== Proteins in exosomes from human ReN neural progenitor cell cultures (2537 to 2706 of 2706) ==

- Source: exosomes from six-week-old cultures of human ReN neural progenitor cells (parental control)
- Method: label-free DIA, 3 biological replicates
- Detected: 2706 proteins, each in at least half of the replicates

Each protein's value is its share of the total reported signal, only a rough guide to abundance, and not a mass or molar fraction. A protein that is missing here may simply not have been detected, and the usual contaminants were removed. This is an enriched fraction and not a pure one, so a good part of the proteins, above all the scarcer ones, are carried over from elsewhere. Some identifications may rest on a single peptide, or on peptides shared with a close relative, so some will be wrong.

Rank	Symbol	Name	Share (ppm)	Found in
2537	AHNAK	Neuroblast differentiation-associated protein AHNAK	3.3	3/3
2538	YIPF6	Protein YIPF6	3.3	3/3
2539	PKP1	Plakophilin-1	3.3	3/3
2540	HYAL2	Hyaluronidase-2	3.3	2/3
2541	PBX1	Pre-B-cell leukemia transcription factor 1	3.3	3/3
2542	PDCL3	Phosducin-like protein 3	3.2	2/3
2543	MYH14	Myosin-14	3.2	3/3
2544	GATAD2A	Transcriptional repressor p66-alpha	3.2	3/3
2545	TRIP13	Pachytene checkpoint protein 2 homolog	3.2	2/3
2546	PAK1IP1	p21-activated protein kinase-interacting protein 1	3.2	3/3
2547	CERT1	Ceramide transfer protein	3.2	3/3
2548	LTV1	Protein LTV1 homolog	3.2	2/3
2549	SH3BGRL3	SH3 domain-binding glutamic acid-rich-like protein 3	3.2	2/3
2550	DNM1L	Dynamin-1-like protein	3.2	3/3
2551	PIPOX	Peroxisomal sarcosine oxidase	3.1	3/3
2552	DIMT1	Dimethyladenosine transferase	3.1	3/3
2553	SLC7A6	Y+L amino acid transporter 2	3.1	2/3
2554	IGDCC4	Immunoglobulin superfamily DCC subclass member 4	3.1	3/3
2555	RPL39/RPL39P5	Large ribosomal subunit protein eL39	3	2/3
2556	SMARCD2	SWI/SNF-related matrix-associated actin-dependent regulator of chromatin subfamily D member 2	3	3/3
2557	ZC3H15	Zinc finger CCCH domain-containing protein 15	3	3/3
2558	GRSF1	G-rich sequence factor 1	3	2/3
2559	WDR75	WD repeat-containing protein 75	3	3/3
2560	SLC12A4	Solute carrier family 12 member 4	3	2/3
2561	TBL1XR1	F-box-like/WD repeat-containing protein TBL1XR1	3	2/3
2562	NOTCH3	Neurogenic locus notch homolog protein 3	3	2/3
2563	ROR1	Inactive tyrosine-protein kinase transmembrane receptor ROR1	3	3/3
2564	GIPC1	PDZ domain-containing protein GIPC1	3	3/3
2565	WDR6	tRNA (34-2'-O)-methyltransferase regulator WDR6	2.9	3/3
2566	VCAM1	Vascular cell adhesion protein 1	2.9	2/3
2567	TBCE	Tubulin-specific chaperone E	2.9	3/3
2568	PLCB3	1-phosphatidylinositol 4,5-bisphosphate phosphodiesterase beta-3	2.9	3/3
2569	TIMM50	Mitochondrial import inner membrane translocase subunit TIM50	2.9	2/3
2570	FLVCR1	Choline/ethanolamine transporter FLVCR1	2.9	3/3
2571	SMC2	Structural maintenance of chromosomes protein 2	2.8	2/3
2572	REPIN1	DNA-binding protein REPIN1	2.8	2/3
2573	MACROD2	ADP-ribose glycohydrolase MACROD2	2.8	3/3
2574	GTF2E1	General transcription factor IIE subunit 1	2.8	3/3
2575	KIAA0319L	Dyslexia-associated protein KIAA0319-like protein	2.7	2/3
2576	VASP	Vasodilator-stimulated phosphoprotein	2.7	3/3
2577	THOC3	THO complex subunit 3	2.7	3/3
2578	Y-FGCZCont00367	Q1RMK2 TREMBL:Q1RMK2 (Bos taurus) IGHM protein	2.7	2/3
2579	ABCF3	ATP-binding cassette sub-family F member 3	2.7	3/3
2580	NDUFS5	NADH dehydrogenase [ubiquinone] iron-sulfur protein 5	2.7	2/3
2581	RNPS1	RNA-binding protein with serine-rich domain 1	2.7	2/3
2582	CMPK1	UMP-CMP kinase	2.7	3/3
2583	MRE11	Double-strand break repair protein MRE11	2.6	3/3
2584	TMEM132A	Transmembrane protein 132A	2.6	3/3
2585	H1-10	Histone H1.10	2.6	3/3
2586	PLCD1	1-phosphatidylinositol 4,5-bisphosphate phosphodiesterase delta-1	2.6	2/3
2587	ARHGAP35	Rho GTPase-activating protein 35	2.6	3/3
2588	CHST7	Carbohydrate sulfotransferase 7	2.6	2/3
2589	IFIT5	Interferon-induced protein with tetratricopeptide repeats 5	2.6	2/3
2590	PCOLCE2	Procollagen C-endopeptidase enhancer 2	2.6	2/3
2591	TSGA10IP	Testis-specific protein 10-interacting protein	2.6	2/3
2592	S100A8	Protein S100-A8	2.6	2/3
2593	IKBIP	Inhibitor of nuclear factor kappa-B kinase-interacting protein	2.6	3/3
2594	BMP7	Bone morphogenetic protein 7	2.5	3/3
2595	MAN2B1	Lysosomal alpha-mannosidase	2.5	2/3
2596	PPM1B	Protein phosphatase 1B	2.5	2/3
2597	DNAAF5	Dynein axonemal assembly factor 5	2.5	3/3
2598	PMVK	Phosphomevalonate kinase	2.5	2/3
2599	NXF1	Nuclear RNA export factor 1	2.5	2/3
2600	CRAT	Carnitine O-acetyltransferase	2.5	2/3
2601	EXOG	Nuclease EXOG, mitochondrial	2.5	3/3
2602	SDF2	Stromal cell-derived factor 2	2.5	2/3
2603	TJP1	Tight junction protein 1	2.4	3/3
2604	F2R	Proteinase-activated receptor 1	2.4	2/3
2605	NT5E	5'-nucleotidase	2.4	3/3
2606	NUP205	Nuclear pore complex protein Nup205	2.4	3/3
2607	RPF2	Ribosome production factor 2 homolog	2.4	2/3
2608	FKBP3	Peptidyl-prolyl cis-trans isomerase FKBP3	2.4	3/3
2609	HAL	Histidine ammonia-lyase	2.4	2/3
2610	SBNO1	Protein strawberry notch homolog 1	2.4	3/3
2611	DCAF13	DDB1- and CUL4-associated factor 13	2.4	3/3
2612	VPS50	Syndetin	2.4	3/3
2613	MATN2	Matrilin-2	2.4	2/3
2614	PPP5C	Serine/threonine-protein phosphatase 5	2.3	3/3
2615	COLGALT2	Procollagen galactosyltransferase 2	2.3	3/3
2616	GPD2	Glycerol-3-phosphate dehydrogenase, mitochondrial	2.3	2/3
2617	MGAT4B	Alpha-1,3-mannosyl-glycoprotein 4-beta-N-acetylglucosaminyltransferase B	2.3	3/3
2618	DDI2	Protein DDI1 homolog 2	2.2	3/3
2619	ADPGK	ADP-dependent glucokinase	2.2	3/3
2620	PUM1	Pumilio homolog 1	2.1	3/3
2621	FNBP1L	Formin-binding protein 1-like	2.1	2/3
2622	INTS6	Integrator complex subunit 6	2.1	3/3
2623	NOP16	Nucleolar protein 16	2.1	3/3
2624	SNTB2	Beta-2-syntrophin	2.1	3/3
2625	DNAJC21	DnaJ homolog subfamily C member 21	2.1	3/3
2626	GBE1	1,4-alpha-glucan-branching enzyme	2	2/3
2627	IST1	IST1 homolog	2	2/3
2628	FBXL18	F-box/LRR-repeat protein 18	2	3/3
2629	FAM234B	Protein FAM234B	2	3/3
2630	AP3S1	AP-3 complex subunit sigma-1	2	2/3
2631	MAPK8IP3	C-Jun-amino-terminal kinase-interacting protein 3	2	3/3
2632	RALBP1	RalA-binding protein 1	2	3/3
2633	Y-FGCZCont00365		2	3/3
2634	RNASE7	Ribonuclease 7	1.9	2/3
2635	CIAO1	Probable cytosolic iron-sulfur protein assembly protein CIAO1	1.9	3/3
2636	SCP2	Sterol carrier protein 2	1.9	3/3
2637	UBE2N/UBE2NL	Ubiquitin-conjugating enzyme E2 N	1.8	2/3
2638	INPP4A	Inositol polyphosphate-4-phosphatase type I A	1.8	2/3
2639	CYB561D2	Transmembrane reductase CYB561D2	1.8	2/3
2640	KCTD12	BTB/POZ domain-containing protein KCTD12	1.8	2/3
2641	PNO1	RNA-binding protein PNO1	1.8	3/3
2642	GGT7	Glutathione hydrolase 7	1.8	3/3
2643	PPIC	Peptidyl-prolyl cis-trans isomerase C	1.7	3/3
2644	ERI1	3'-5' exoribonuclease 1	1.7	2/3
2645	MED23	Mediator of RNA polymerase II transcription subunit 23	1.7	3/3
2646	SLC7A11	Cystine/glutamate transporter	1.7	2/3
2647	KCNH6	Voltage-gated inwardly rectifying potassium channel KCNH6	1.7	3/3
2648	FKBP5	Peptidyl-prolyl cis-trans isomerase FKBP5	1.7	2/3
2649	ARID4B	AT-rich interactive domain-containing protein 4B	1.7	3/3
2650	UBR5	E3 ubiquitin-protein ligase UBR5	1.7	3/3
2651	SLC2A3/SLC2A14	Solute carrier family 2, facilitated glucose transporter member 3	1.6	2/3
2652	TRAF6	TNF receptor-associated factor 6	1.6	3/3
2653	TECTA	Alpha-tectorin	1.6	3/3
2654	SARM1	NAD(+) hydrolase SARM1	1.6	3/3
2655	DDX27	Probable ATP-dependent RNA helicase DDX27	1.6	2/3
2656	CXCR4	C-X-C chemokine receptor type 4	1.6	2/3
2657	PUM3	Pumilio homolog 3	1.6	2/3
2658	PTGES2	Prostaglandin E synthase 2	1.6	2/3
2659	EMC3	ER membrane protein complex subunit 3	1.6	2/3
2660	PICALM	Phosphatidylinositol-binding clathrin assembly protein	1.5	2/3
2661	OSBPL11	Oxysterol-binding protein-related protein 11	1.5	2/3
2662	HERC1	Probable E3 ubiquitin-protein ligase HERC1	1.5	3/3
2663	TNIK	TRAF2 and NCK-interacting protein kinase	1.5	2/3
2664	SRGAP3	SLIT-ROBO Rho GTPase-activating protein 3	1.5	2/3
2665	CAB39	Calcium-binding protein 39	1.5	2/3
2666	HIP1R	Huntingtin-interacting protein 1-related protein	1.5	2/3
2667	TCERG1	Transcription elongation regulator 1	1.5	2/3
2668	UTP18	U3 small nucleolar RNA-associated protein 18 homolog	1.5	2/3
2669	B4GALT5	Beta-1,4-galactosyltransferase 5	1.4	2/3
2670	PITHD1	PITH domain-containing protein 1	1.4	3/3
2671	SNX9	Sorting nexin-9	1.4	2/3
2672	SEC16A	Protein transport protein Sec16A	1.3	2/3
2673	FEN1	Flap endonuclease 1	1.3	3/3
2674	TCEAL4	Transcription elongation factor A protein-like 4	1.3	2/3
2675	HDHD2	Haloacid dehalogenase-like hydrolase domain-containing protein 2	1.3	2/3
2676	Y-FGCZCont00379	P31096 SWISS-PROT:P31096 Osteopontin	1.3	3/3
2677	RPS27A	Ubiquitin-ribosomal protein eS31 fusion protein	1.3	2/3
2678	METTL13	eEF1A lysine and N-terminal methyltransferase	1.3	2/3
2679	SPTLC1	Serine palmitoyltransferase 1	1.2	2/3
2680	MAN2A2	Alpha-mannosidase 2x	1.2	2/3
2681	INPP5K	Inositol polyphosphate 5-phosphatase K	1.2	3/3
2682	HERC4	Probable E3 ubiquitin-protein ligase HERC4	1.2	3/3
2683	ACAP2	Arf-GAP with coiled-coil, ANK repeat and PH domain-containing protein 2	1.2	2/3
2684	RBM26	RNA-binding protein 26	1.1	2/3
2685	CYFIP2	Cytoplasmic FMR1-interacting protein 2	1.1	2/3
2686	KIF13B	Kinesin-like protein KIF13B	0.97	2/3
2687	RANBP9	Ran-binding protein 9	0.96	2/3
2688	ATXN2	Ataxin-2	0.95	2/3
2689	FMR1	Fragile X messenger ribonucleoprotein 1	0.95	2/3
2690	KTN1	Kinectin	0.91	2/3
2691	ZNFX1	NFX1-type zinc finger-containing protein 1	0.88	2/3
2692	AKAP9	A-kinase anchor protein 9	0.87	2/3
2693	PSMG3	Proteasome assembly chaperone 3	0.86	3/3
2694	NUP214	Nuclear pore complex protein Nup214	0.83	2/3
2695	ARL1	ADP-ribosylation factor-like protein 1	0.76	2/3
2696	INPP5A	Inositol polyphosphate-5-phosphatase A	0.74	2/3
2697	HEATR1	HEAT repeat-containing protein 1	0.73	3/3
2698	SUCLG2	Succinate--CoA ligase [GDP-forming] subunit beta, mitochondrial	0.73	2/3
2699	NAA35	N-alpha-acetyltransferase 35, NatC auxiliary subunit	0.72	2/3
2700	CHD9/CHD6/CHD8/…	Chromodomain-helicase-DNA-binding protein 9	0.65	2/3
2701	MGAT1	Alpha-1,3-mannosyl-glycoprotein 2-beta-N-acetylglucosaminyltransferase	0.63	2/3
2702	SLC47A1	Multidrug and toxin extrusion protein 1	0.62	2/3
2703	CCNK	Cyclin-K	0.59	2/3
2704	ZC3HC1	Zinc finger C3HC-type protein 1	0.58	2/3
2705	GALNT7	N-acetylgalactosaminyltransferase 7	0.52	2/3
2706	INTS3	Integrator complex subunit 3	0.42	2/3